# Zinc finger MYM-type protein 5 (ZMYM5) in Homo sapiens

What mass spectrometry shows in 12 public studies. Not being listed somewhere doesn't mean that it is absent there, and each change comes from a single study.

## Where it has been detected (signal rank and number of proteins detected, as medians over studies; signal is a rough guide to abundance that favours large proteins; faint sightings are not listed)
• bronchial epithelial cells | no. 890 of 3700 (1 study)
• SEM cells | no. 4400 of 8100 (1 study)
• prostate cancer cells | no. 5100 of 9600 (1 study)
• MRC-5 cells | no. 4100 of 5900 (1 study)
• RC-K8 cells | no. 5100 of 7800 (1 study)
• Merkel cell carcinoma xenograft tumor (Homo sapiens with Mus musculus) | no. 7500 of 11000 (1 study)

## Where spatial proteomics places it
• cytosol (UniProt gives nucleus) | NCI-H2009 cells

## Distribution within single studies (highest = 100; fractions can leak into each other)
• BT-20 cells 100, HCC1419 cells 86, HCC1143 cells 70, CAL-51 cells 68, down to MDA-MB-157 cells 33

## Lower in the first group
• human RC-K8 lymphoma cell clones; ZNF217 knockout vs wild type: 1.5x (n=4)

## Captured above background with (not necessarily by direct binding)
• streptavidin pull-downs from human U2OS cell lines stably expressing TurboID constructs; TurboID-PML wild type vs TurboID alone: quantified only in PML WT (n=3)
• streptavidin pull-downs from human U2OS cell lines stably expressing TurboID constructs; TurboID-PML wild type vs TurboID alone, both with arsenic trioxide: quantified only in PML WT ATO (n=3)
• anti-GFP nanobody pull-downs from nuclear extracts of human U2OS cells; YFP-PML pull-down vs wild-type control pull-down, both treated with 1 uM arsenic for 2 h: quantified only in YFP-PML arsenic (n=4)

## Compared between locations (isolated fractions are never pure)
• Homo sapiens CD4+ T cells; nucleus vs cytosol, resting cells: 2.5x higher (n=3)

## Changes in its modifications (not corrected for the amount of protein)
• S218 phosphorylation (Q9UJ78): human HaCaT cells; 10% serum (10 min) vs untreated: 3.4x lower (n=4)